## TGGT1_313390 – Ribosomal protein RPL6 in Toxoplasma gondii [S7UT72]

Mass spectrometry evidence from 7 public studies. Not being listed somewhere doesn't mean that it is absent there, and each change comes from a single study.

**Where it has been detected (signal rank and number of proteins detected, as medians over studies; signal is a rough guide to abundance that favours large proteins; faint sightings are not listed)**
• tachyzoites  no. 110 of 4400 (3 studies, 96 to 240)
• cultured cells  no. 110 of 2600 (1 study)

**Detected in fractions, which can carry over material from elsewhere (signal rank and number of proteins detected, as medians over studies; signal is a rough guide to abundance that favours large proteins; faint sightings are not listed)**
• tachyzoites, cytoskeleton  no. 84 of 980 (1 study)
• tachyzoites, exosomes  no. 84 of 320 (1 study)

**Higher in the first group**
• Toxoplasma gondii infection vs uninfected, in cultured human cells: quantified only in infected (n=6)

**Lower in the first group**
• iron depletion (deferoxamine) vs control, in Toxoplasma gondii GT1 tachyzoites purified from infected human foreskin fibroblast cultures: 1.6× (n=3)